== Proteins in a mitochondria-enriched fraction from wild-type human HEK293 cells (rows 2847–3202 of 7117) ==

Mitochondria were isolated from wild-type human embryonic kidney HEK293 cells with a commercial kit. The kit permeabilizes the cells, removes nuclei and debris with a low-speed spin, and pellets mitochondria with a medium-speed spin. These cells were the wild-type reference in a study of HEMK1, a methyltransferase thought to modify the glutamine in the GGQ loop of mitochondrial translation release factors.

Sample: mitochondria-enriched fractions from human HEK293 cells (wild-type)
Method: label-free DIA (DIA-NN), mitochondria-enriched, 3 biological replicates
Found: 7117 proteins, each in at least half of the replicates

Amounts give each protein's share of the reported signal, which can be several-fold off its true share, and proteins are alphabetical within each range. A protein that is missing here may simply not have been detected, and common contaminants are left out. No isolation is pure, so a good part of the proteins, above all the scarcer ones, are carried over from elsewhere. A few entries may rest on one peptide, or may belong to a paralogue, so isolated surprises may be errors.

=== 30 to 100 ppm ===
gene name,protein name,annotated in
ABCB6,ATP-binding cassette sub-family B member 6,cell membrane and mitochondrion
ACACA,Acetyl-CoA carboxylase 1,cytoplasm and cytosol
ADAM15,Disintegrin and metalloproteinase domain-containing protein 15,endomembrane system and cell junction
AKAP8L,A-kinase anchor protein 8-like,nucleus and pml body
ALKBH5,RNA demethylase ALKBH5,nucleus
ANTKMT,Adenine nucleotide translocase lysine N-methyltransferase,mitochondrion
APOBEC3D,DNA dC->dU-editing enzyme APOBEC-3D,cytoplasm and p-body
ARL3,ADP-ribosylation factor-like protein 3,Golgi and cytoplasm
ARVCF,Splicing regulator ARVCF,cell junction and adherens junction
ATP7A,Copper-transporting ATPase 1,Golgi and cell membrane
C5orf24,UPF0461 protein C5orf24,
CA2,Carbonic anhydrase 2,cytoplasm and cell membrane
CAB39L,Calcium-binding protein 39-like,
CAMLG,Guided entry of tail-anchored proteins factor CAMLG,endoplasmic reticulum
CDK11B,Cyclin-dependent kinase 11B,cytoplasm and nucleus
CDK4,Cyclin-dependent kinase 4,cytoplasm and nucleus
CENPC,Centromere protein C,nucleus and chromosome
CHORDC1,Cysteine and histidine-rich domain-containing protein 1,
CLIC4,Chloride intracellular channel protein 4,cytoplasm and cytoskeleton
CLTB,Clathrin light chain B,cytoplasmic vesicle membrane and membrane
CNNM4,Metal transporter CNNM4,cell membrane
COL18A1,Collagen alpha-1(XVIII) chain,secreted and extracellular space
COPS4,COP9 signalosome complex subunit 4,cytoplasm and nucleus
CPNE8,Copine-8,
CRAT,Carnitine O-acetyltransferase,endoplasmic reticulum and peroxisome
CRYAA,Alpha-crystallin A chain,cytoplasm and nucleus
CST3,Cystatin-C,secreted
CSTF3,Cleavage stimulation factor subunit 3,nucleus
CUX1,Protein CASP,Golgi
DCUN1D5,DCN1-like protein 5,nucleus and cytoplasm
DEGS1,Sphingolipid delta(4)-desaturase DES1,mitochondrion and endoplasmic reticulum
DGLUCY,"D-glutamate cyclase, mitochondrial",mitochondrion
DHX16,Pre-mRNA-splicing factor ATP-dependent RNA helicase DHX16,nucleus and nucleoplasm
DMD,Dystrophin,cell membrane and sarcolemma
DNAJB14,DnaJ homolog subfamily B member 14,endoplasmic reticulum and nucleus
EIF2B3,Translation initiation factor eIF2B subunit gamma,cytoplasm and cytosol
ELP1,Elongator complex protein 1,cytoplasm and nucleus
EOGT,EGF domain-specific O-linked N-acetylglucosamine transferase,endoplasmic reticulum
EPHX2,Bifunctional epoxide hydrolase 2,cytoplasm and peroxisome
EXOC2,Exocyst complex component 2,midbody and midbody ring
FABP5,Fatty acid-binding protein 5,cytoplasm and nucleus
FAM76A,Protein FAM76A,
FBXL4,F-box/LRR-repeat protein 4,cytoplasm and nucleus
FN1,Fibronectin,secreted and extracellular space
GATAD2B,Transcriptional repressor p66-beta,nucleus and chromosome
GNG4,Guanine nucleotide-binding protein G(I)/G(S)/G(O) subunit gamma-4,cell membrane
GTF3C5,General transcription factor 3C polypeptide 5,nucleus
HARS1,"Histidine--tRNA ligase, cytoplasmic",cytoplasm
HCN2,Potassium/sodium hyperpolarization-activated cyclic nucleotide-gated channel 2,cell membrane
HMG20A,High mobility group protein 20A,nucleus
HMGB3,High mobility group protein B3,nucleus and chromosome
HMGCS1,"Hydroxymethylglutaryl-CoA synthase, cytoplasmic",cytoplasm
HNRNPAB,Heterogeneous nuclear ribonucleoprotein A/B,nucleus and cytoplasm
HSCB,Iron-sulfur cluster co-chaperone protein HscB,cytoplasm and mitochondrion
IK,Protein Red,nucleus and nucleoplasm
IL1RAP,Interleukin-1 receptor accessory protein,cell membrane and secreted
ITFG1,T-cell immunomodulatory protein,secreted and membrane
KIFC1,Kinesin-like protein KIFC1,nucleus and cytoplasm
LGALS3,Galectin-3,cytoplasm and nucleus
LGR4,Leucine-rich repeat-containing G-protein coupled receptor 4,cell membrane
LOXL1,Lysyl oxidase homolog 1,secreted and extracellular space
LPCAT4,Lysophospholipid acyltransferase LPCAT4,endoplasmic reticulum
LRBA,Lipopolysaccharide-responsive and beige-like anchor protein,cell membrane and endoplasmic reticulum
LRP4,Low-density lipoprotein receptor-related protein 4,cell membrane
MEAK7,MTOR-associated protein MEAK7,membrane and cytoplasm
MICU1,"Calcium uptake protein 1, mitochondrial",mitochondrion
MIEN1,Migration and invasion enhancer 1,cytoplasm and cytosol
MRM2,"rRNA methyltransferase 2, mitochondrial",mitochondrion
MRPL33,Large ribosomal subunit protein bL33m,mitochondrion
MRPS35,Small ribosomal subunit protein mS35,mitochondrion
MTA1,Metastasis-associated protein MTA1,nucleus and cytoplasm
MTARC1,Mitochondrial amidoxime-reducing component 1,mitochondrion and membrane
MTERF3,"Transcription termination factor 3, mitochondrial",mitochondrion
MYG1,MYG1 exonuclease,nucleus and nucleoplasm
MYO5C,Unconventional myosin-Vc,
NAGPA,N-acetylglucosamine-1-phosphodiester alpha-N-acetylglucosaminidase,Golgi
NKAP,NF-kappa-B-activating protein,nucleus
NKRF,NF-kappa-B-repressing factor,nucleus and nucleolus
PACSIN2,Protein kinase C and casein kinase substrate in neurons protein 2,cytoplasm and cytoskeleton
PCNX3,Pecanex-like protein 3,membrane
PCSK6,Proprotein convertase subtilisin/kexin type 6,secreted and endoplasmic reticulum
PEX5,Peroxisomal targeting signal 1 receptor,cytoplasm and cytosol
PIGH,Phosphatidylinositol N-acetylglucosaminyltransferase subunit H,cytoplasm
POLR2L,"DNA-directed RNA polymerases I, II, and III subunit RPABC5",nucleus and nucleolus
PSMA5,Proteasome subunit alpha type-5,cytoplasm and nucleus
PSMD1,26S proteasome non-ATPase regulatory subunit 1,
PSMD3,26S proteasome non-ATPase regulatory subunit 3,
PTRH1,Peptidyl-tRNA hydrolase,
PUSL1,tRNA pseudouridine synthase-like 1,
RAB20,Ras-related protein Rab-20,Golgi and cytoplasmic vesicle
RAB29,Ras-related protein Rab-7L1,cell membrane and cytoplasm
RAB30,Ras-related protein Rab-30,membrane and Golgi
RAB3GAP2,Rab3 GTPase-activating protein non-catalytic subunit,cytoplasm and endoplasmic reticulum
RHOBTB3,Rho-related BTB domain-containing protein 3,Golgi
RPRD1A,Regulation of nuclear pre-mRNA domain-containing protein 1A,nucleus
RPS23,Small ribosomal subunit protein uS12,cytoplasm and cytosol
RTN1,Reticulon-1,endoplasmic reticulum and Golgi
SARM1,NAD(+) hydrolase SARM1,cytoplasm and cell projection
SCAMP1,Secretory carrier-associated membrane protein 1,Golgi and recycling endosome membrane
SDHAF4,"Succinate dehydrogenase assembly factor 4, mitochondrial",mitochondrion
SERINC1,Serine incorporator 1,endoplasmic reticulum
SIAE,Sialate O-acetylesterase,lysosome and cytoplasm
SLAIN2,SLAIN motif-containing protein 2,cytoplasm and cytoskeleton
SLC41A3,Solute carrier family 41 member 3,mitochondrion
SLC7A5,Large neutral amino acids transporter small subunit 1,apical cell membrane and cell membrane
SLK,STE20-like serine/threonine-protein kinase,cytoplasm
SNRNP27,U4/U6.U5 small nuclear ribonucleoprotein 27 kDa protein,nucleus
SON,Protein SON,nucleus
SPTB,"Spectrin beta chain, erythrocytic",cytoplasm and cytoskeleton
STK24,Serine/threonine-protein kinase 24,cytoplasm and nucleus
STRN4,Striatin-4,cytoplasm
STXBP2,Syntaxin-binding protein 2,
SUGP1,SURP and G-patch domain-containing protein 1,nucleus
SUN1,SUN domain-containing protein 1,nucleus
TBCB,Tubulin-folding cofactor B,cytoplasm and cytoskeleton
TCF7,Transcription factor 7,nucleus
TEX10,Testis-expressed protein 10,nucleus and nucleoplasm
TIMP1,Metalloproteinase inhibitor 1,secreted
TMCC3,Transmembrane and coiled-coil domain protein 3,endoplasmic reticulum
TMEM164,Transmembrane protein 164,membrane
TMEM181,Transmembrane protein 181,membrane
TMEM201,Transmembrane protein 201,nucleus and cytoplasm
TMEM35B,Transmembrane protein 35B,membrane
TOMM34,Mitochondrial import receptor subunit TOM34,cytoplasm and mitochondrion
TRIM32,E3 ubiquitin-protein ligase TRIM32,cytoplasm and mitochondrion
TRRAP,Transformation/transcription domain-associated protein,nucleus
TSPAN13,Tetraspanin-13,membrane
TWF1,Twinfilin-1,cytoplasm and cytoskeleton
UACA,Uveal autoantigen with coiled-coil domains and ankyrin repeats,nucleus and cytoplasm
UGDH,UDP-glucose 6-dehydrogenase,
UQCC6,Ubiquinol-cytochrome c reductase complex assembly factor 6,mitochondrion
VPS33B,Vacuolar protein sorting-associated protein 33B,late endosome membrane and lysosome
WBP2,WW domain-binding protein 2,cytoplasm and nucleus
WRAP73,WD repeat-containing protein WRAP73,cytoplasm and cytoskeleton
WRNIP1,ATPase WRNIP1,nucleus and cytoplasm
ZFR,Zinc finger RNA-binding protein,nucleus and cytoplasm
ZNF638,Zinc finger protein 638,nucleus
ZRANB2,Zinc finger Ran-binding domain-containing protein 2,nucleus

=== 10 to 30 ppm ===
gene,protein,annotated in
ABCB1,ATP-dependent translocase ABCB1,cell membrane and apical cell membrane
ADAM17,Disintegrin and metalloproteinase domain-containing protein 17,cell membrane
ADPRS,ADP-ribosylhydrolase ARH3,nucleus and cytoplasm
AFG1L,AFG1-like ATPase,mitochondrion
AFG2A,ATPase family gene 2 protein homolog A,cytoplasm and mitochondrion
AHCTF1,Protein ELYS,cytoplasm and nucleus
ALDH1L2,Mitochondrial 10-formyltetrahydrofolate dehydrogenase,mitochondrion
ALG2,"Alpha-1,3/1,6-mannosyltransferase ALG2",endoplasmic reticulum
ANK3,Ankyrin-3,cytoplasm and cytoskeleton
ANKRD17,Ankyrin repeat domain-containing protein 17,cytoplasm and nucleus
ANP32E,Acidic leucine-rich nuclear phosphoprotein 32 family member E,cytoplasm and nucleus
ARF5,ADP-ribosylation factor 5,Golgi and cytoplasm
ARFGAP2,ADP-ribosylation factor GTPase-activating protein 2,cytoplasm and Golgi
ARFRP1,ADP-ribosylation factor-related protein 1,Golgi
ARGLU1,Arginine and glutamate-rich protein 1,nucleus and chromosome
ARHGAP17,Rho GTPase-activating protein 17,membrane and cytoplasm
ARL6IP4,ADP-ribosylation factor-like protein 6-interacting protein 4,nucleus and nucleolus
ARPC3,Actin-related protein 2/3 complex subunit 3,cytoplasm and cytoskeleton
ATF6,Cyclic AMP-dependent transcription factor ATF-6 alpha,endoplasmic reticulum and Golgi
ATP6V1C1,V-type proton ATPase subunit C 1,cytoplasmic vesicle and secretory vesicle
ATP7B,Copper-transporting ATPase 2,Golgi and late endosome
ATRN,Attractin,cell membrane and secreted
ATXN2L,Ataxin-2-like protein,membrane and cytoplasm
AZGP1,Zinc-alpha-2-glycoprotein,secreted
B4GALNT1,"Beta-1,4 N-acetylgalactosaminyltransferase 1",Golgi
BBS1,BBSome complex member BBS1,cell projection and cilium membrane
BCL2L12,Bcl-2-like protein 12,
BLM,RecQ-like DNA helicase BLM,nucleus
BORCS7,BLOC-1-related complex subunit 7,lysosome
BRK1,Protein BRICK1,cytoplasm and cytoskeleton
BTBD2,BTB/POZ domain-containing protein 2,cytoplasm
CALHM2,Calcium homeostasis modulator protein 2,cell membrane
CAPN2,Calpain-2 catalytic subunit,cytoplasm and cell membrane
CASP3,Caspase-3,cytoplasm
CC2D1A,Coiled-coil and C2 domain-containing protein 1A,cytoplasm and nucleus
CCDC77,Coiled-coil domain-containing protein 77,
CDCA5,Sororin,nucleus and chromosome
CDCA8,Borealin,nucleus and nucleolus
CELF1,CUGBP Elav-like family member 1,nucleus and cytoplasm
CHCHD1,Small ribosomal subunit protein mS37,mitochondrion and nucleus
CHCHD2,Coiled-coil-helix-coiled-coil-helix domain-containing protein 2,nucleus and mitochondrion
CHIC2,Cysteine-rich hydrophobic domain-containing protein 2,cell membrane and cytoplasmic vesicle
CHID1,Chitinase domain-containing protein 1,secreted and lysosome
CHLSN,Protein cholesin,secreted
CLCN7,H(+)/Cl(-) exchange transporter 7,lysosome
CMC1,COX assembly mitochondrial protein homolog,mitochondrion
COL6A1,Collagen alpha-1(VI) chain,secreted and extracellular space
COL6A2,Collagen alpha-2(VI) chain,secreted and extracellular space
CPS1,"Carbamoyl-phosphate synthase [ammonia], mitochondrial",mitochondrion and nucleus
CPSF2,Cleavage and polyadenylation specificity factor subunit 2,nucleus
CRIPT,Cysteine-rich PDZ-binding protein,cytoplasm and synapse
CYP2U1,Cytochrome P450 2U1,endoplasmic reticulum and microsome membrane
DDT,D-dopachrome decarboxylase,cytoplasm
DDX24,ATP-dependent RNA helicase DDX24,cytoplasm and nucleus
DHX8,ATP-dependent RNA helicase DHX8,nucleus
DIDO1,Death-inducer obliterator 1,cytoplasm and nucleus
DIPK1A,Divergent protein kinase domain 1A,endoplasmic reticulum
DIS3L,DIS3-like exonuclease 1,cytoplasm
DMAC1,Distal membrane-arm assembly complex protein 1,mitochondrion
DOCK8,Dedicator of cytokinesis protein 8,cytoplasm and cell membrane
DPF2,Zinc finger protein ubi-d4,nucleus and cytoplasm
DPY19L3,Protein C-mannosyl-transferase DPY19L3,endoplasmic reticulum
DPYSL3,Dihydropyrimidinase-related protein 3,cytoplasm and cell projection
EDEM2,ER degradation-enhancing alpha-mannosidase-like protein 2,endoplasmic reticulum
EFNB3,Ephrin-B3,membrane
EHMT2,Histone-lysine N-methyltransferase EHMT2,nucleus and chromosome
EIF2AK3,Eukaryotic translation initiation factor 2-alpha kinase 3,endoplasmic reticulum
EIF2S3,Eukaryotic translation initiation factor 2 subunit 3,cytoplasm and cytosol
EIF4G3,Eukaryotic translation initiation factor 4 gamma 3,
EIF4H,Eukaryotic translation initiation factor 4H,cytoplasm and perinuclear region
ENO3,Beta-enolase,cytoplasm
ENTPD6,Ectonucleoside triphosphate diphosphohydrolase 6,Golgi and secreted
ETFRF1,Electron transfer flavoprotein regulatory factor 1,mitochondrion
EXTL2,Exostosin-like 2,endoplasmic reticulum and secreted
EZH2,Histone-lysine N-methyltransferase EZH2,nucleus
FAM171A1,Protein FAM171A1,cell membrane
FAT1,Protocadherin Fat 1,cell membrane and nucleus
FBXL2,F-box/LRR-repeat protein 2,membrane
FGFR1OP2,FGFR1 oncogene partner 2,cytoplasm
FGFR3,Fibroblast growth factor receptor 3,cell membrane and cytoplasmic vesicle
FKBP5,Peptidyl-prolyl cis-trans isomerase FKBP5,cytoplasm and nucleus
FLII,Protein flightless-1 homolog,nucleus and cytoplasm
FTH1,Ferritin heavy chain,cytoplasm and lysosome
FTL,Ferritin light chain,cytoplasmic vesicle and autophagosome
FUNDC1,FUN14 domain-containing protein 1,mitochondrion
GEMIN4,Gem-associated protein 4,cytoplasm and nucleus
GK,Glycerol kinase,mitochondrion and nucleus
GNAZ,Guanine nucleotide-binding protein G(z) subunit alpha,membrane
GPAT3,Glycerol-3-phosphate acyltransferase 3,endoplasmic reticulum
GPKOW,G-patch domain and KOW motifs-containing protein,nucleus
GPRC5C,G-protein coupled receptor family C group 5 member C,cell membrane and cytoplasmic vesicle membrane
GRK6,G protein-coupled receptor kinase 6,membrane
GRN,Progranulin,secreted and lysosome
GTPBP1,GTP-binding protein 1,cytoplasm
HIRA,Protein HIRA,nucleus and pml body
HNRNPA1L2,Heterogeneous nuclear ribonucleoprotein A1-like 2,nucleus and cytoplasm
HPF1,Histone PARylation factor 1,chromosome and nucleus
HYCC1,Hyccin,cytoplasm and cytosol
IDH1,Isocitrate dehydrogenase [NADP] cytoplasmic,cytoplasm and cytosol
IPO4,Importin-4,cytoplasm and nucleus
IRGQ,Immunity-related GTPase family Q protein,lysosome and cytoplasmic vesicle
ISCA2,"Iron-sulfur cluster assembly 2 homolog, mitochondrial",mitochondrion
ITGA7,Integrin alpha-7,membrane
ITGB5,Integrin beta-5,cell membrane
ITPRIP,"Inositol 1,4,5-trisphosphate receptor-interacting protein",cell membrane and nucleus
KCTD10,BTB/POZ domain-containing adapter for CUL3-mediated RhoA degradation protein 3,nucleus
L1RE1,LINE-1 retrotransposable element ORF1 protein,nucleus and nucleolus
LEPROT,Leptin receptor gene-related protein,Golgi and endosome membrane
LIN28B,Protein lin-28 homolog B,nucleus and nucleolus
LIPT2,"Octanoyl-[acyl-carrier-protein]:protein N-octanoyltransferase LIPT2, mitochondrial",mitochondrion
LMTK2,Serine/threonine-protein kinase LMTK2,membrane
LRCH2,Leucine-rich repeat and calponin homology domain-containing protein 2,
LRWD1,Leucine-rich repeat and WD repeat-containing protein 1,nucleus and chromosome
LZTS2,Leucine zipper putative tumor suppressor 2,cytoplasm and cytoskeleton
MAGED2,Melanoma-associated antigen D2,
MAN2B1,Lysosomal alpha-mannosidase,lysosome
MAOB,Amine oxidase [flavin-containing] B,mitochondrion
MAP1S,Microtubule-associated protein 1S,nucleus and cytoplasm
MBD1,Methyl-CpG-binding domain protein 1,nucleus and chromosome
MERTK,Tyrosine-protein kinase Mer,cell membrane
METAP1,Methionine aminopeptidase 1,cytoplasm
MICALL1,MICAL-like protein 1,recycling endosome membrane and late endosome membrane
MORF4L1,Mortality factor 4-like protein 1,nucleus
MTF2,Metal-response element-binding transcription factor 2,nucleus
MTFMT,"Methionyl-tRNA formyltransferase, mitochondrial",mitochondrion
NBN,Nibrin,nucleus and chromosome
NCAPD2,Condensin complex subunit 1,nucleus and cytoplasm
NCKAP1,Nck-associated protein 1,cell membrane and cell projection
NCKIPSD,NCK-interacting protein with SH3 domain,nucleus
NEO1,Neogenin,cell membrane
NOL11,Nucleolar protein 11,nucleus and nucleolus
NOP53,Ribosome biogenesis protein NOP53,nucleus and nucleolus
NSFL1C,NSFL1 cofactor p47,nucleus and Golgi
NUDT9,"ADP-ribose pyrophosphatase, mitochondrial",mitochondrion
ORC3,Origin recognition complex subunit 3,nucleus and chromosome
PAIP1,Polyadenylate-binding protein-interacting protein 1,cytoplasm
PATJ,InaD-like protein,cell junction and tight junction
PATZ1,"POZ-, AT hook-, and zinc finger-containing protein 1",nucleus
PAXBP1,PAX3- and PAX7-binding protein 1,nucleus
PBRM1,Protein polybromo-1,nucleus
PLEKHG3,Pleckstrin homology domain-containing family G member 3,cytoplasm and cytoskeleton
PNO1,RNA-binding protein PNO1,nucleus and nucleolus
PNPLA4,Patatin-like phospholipase domain-containing protein 4,mitochondrion
POGZ,Pogo transposable element with ZNF domain,nucleus and chromosome
PPID,Peptidyl-prolyl cis-trans isomerase D,cytoplasm and nucleus
PPP1R9B,Neurabin-2,cytoplasm and cytoskeleton
PRMT5,Protein arginine N-methyltransferase 5,cytoplasm and nucleus
PRNP,Major prion protein,cell membrane and Golgi
PSMB5,Proteasome subunit beta type-5,cytoplasm and nucleus
PSMC4,26S proteasome regulatory subunit 6B,cytoplasm and nucleus
PSMC6,26S proteasome regulatory subunit 10B,cytoplasm and nucleus
PTPN2,Tyrosine-protein phosphatase non-receptor type 2,endoplasmic reticulum and nucleus
PXYLP1,2-phosphoxylose phosphatase 1,Golgi
RAB3B,Ras-related protein Rab-3B,cell membrane and Golgi
RALB,Ras-related protein Ral-B,cell membrane and midbody
RAVER1,Ribonucleoprotein PTB-binding 1,nucleus and cytoplasm
RBM4B,RNA-binding protein 4B,nucleus and nucleolus
RER1,Protein RER1,Golgi
RFC3,Replication factor C subunit 3,nucleus
RHBDF2,Inactive rhomboid protein 2,endoplasmic reticulum and cell membrane
RNASET2,Ribonuclease T2,secreted and lysosome
RNPEP,Aminopeptidase B,secreted
RRP9,U3 small nucleolar RNA-interacting protein 2,nucleus and nucleolus
SAE1,SUMO-activating enzyme subunit 1,nucleus
SARDH,"Sarcosine dehydrogenase, mitochondrial",mitochondrion
SCARF2,Scavenger receptor class F member 2,membrane
SCPEP1,Retinoid-inducible serine carboxypeptidase,secreted
SEC24D,Protein transport protein Sec24D,cytoplasmic vesicle and copii-coated vesicle membrane
SHKBP1,SH3KBP1-binding protein 1,lysosome
SIL1,Nucleotide exchange factor SIL1,endoplasmic reticulum
SLC25A42,Mitochondrial coenzyme A transporter SLC25A42,mitochondrion
SLC26A2,Sulfate transporter,cell membrane and apical cell membrane
SLC35A1,CMP-sialic acid transporter,Golgi
SLC39A6,Zinc transporter ZIP6,cell membrane and cell projection
SLC5A6,Sodium-dependent multivitamin transporter,cell membrane and apical cell membrane
SMDT1,"Essential MCU regulator, mitochondrial",mitochondrion
SNX6,Sorting nexin-6,early endosome and early endosome membrane
ST3GAL2,"CMP-N-acetylneuraminate-beta-galactosamide-alpha-2,3-sialyltransferase 2",Golgi and secreted
STX10,Syntaxin-10,Golgi
STX6,Syntaxin-6,Golgi and recycling endosome membrane
SUPT5H,Transcription elongation factor SPT5,nucleus
SUPT6H,Transcription elongation factor SPT6,nucleus
SYF2,Pre-mRNA-splicing factor SYF2,nucleus
SYTL1,Synaptotagmin-like protein 1,cell membrane
TACC1,Transforming acidic coiled-coil-containing protein 1,cytoplasm and nucleus
TBC1D10A,TBC1 domain family member 10A,cell projection and microvillus
TIAL1,Nucleolysin TIAR,nucleus and cytoplasm
TMEM131L,Transmembrane protein 131-like,cell membrane and cytoplasm
TMEM237,Transmembrane protein 237,membrane and cell projection
TMEM254,Transmembrane protein 254,membrane
TMEM30A,Cell cycle control protein 50A,membrane and cell membrane
TMEM41A,Transmembrane protein 41A,membrane
TMEM63B,Mechanosensitive cation channel TMEM63B,cell membrane and endoplasmic reticulum
TMEM9,Proton-transporting V-type ATPase complex assembly regulator TMEM9,lysosome and late endosome membrane
TMLHE,"Trimethyllysine dioxygenase, mitochondrial",mitochondrion
TONSL,Tonsoku-like protein,nucleus and chromosome
TRIM26,Tripartite motif-containing protein 26,cytoplasm and nucleus
TRIOBP,TRIO and F-actin-binding protein,nucleus and cytoplasm
TRIP10,Cdc42-interacting protein 4,cytoplasm and cytoskeleton
TRMT11,tRNA (guanine(10)-N(2))-methyltransferase TRMT11,cytoplasm
TTN,Titin,cytoplasm and nucleus
UBAP2L,Ubiquitin-associated protein 2-like,nucleus and chromosome
UBE2J1,Ubiquitin-conjugating enzyme E2 J1,endoplasmic reticulum
USP14,Ubiquitin carboxyl-terminal hydrolase 14,cytoplasm and cell membrane
USP19,Ubiquitin carboxyl-terminal hydrolase 19,endoplasmic reticulum
USP20,Ubiquitin carboxyl-terminal hydrolase 20,cytoplasm and endoplasmic reticulum
VPS18,Vacuolar protein sorting-associated protein 18 homolog,late endosome membrane and lysosome
WDR75,WD repeat-containing protein 75,nucleus and nucleolus
WDR82,WD repeat-containing protein 82,nucleus and chromosome
WIPI2,WD repeat domain phosphoinositide-interacting protein 2,preautophagosomal structure membrane
WWOX,WW domain-containing oxidoreductase,cytoplasm and nucleus
XPO7,Exportin-7,cytoplasm and nucleus
YIPF3,Protein YIPF3,cell membrane and cytoplasm
ZC3H4,Zinc finger CCCH domain-containing protein 4,chromosome
ZDHHC20,Palmitoyltransferase ZDHHC20,Golgi and cell membrane
ZFYVE27,Protrudin,recycling endosome membrane and endoplasmic reticulum
ZNF428,Zinc finger protein 428,
ZW10,Centromere/kinetochore protein zw10 homolog,cytoplasm and endoplasmic reticulum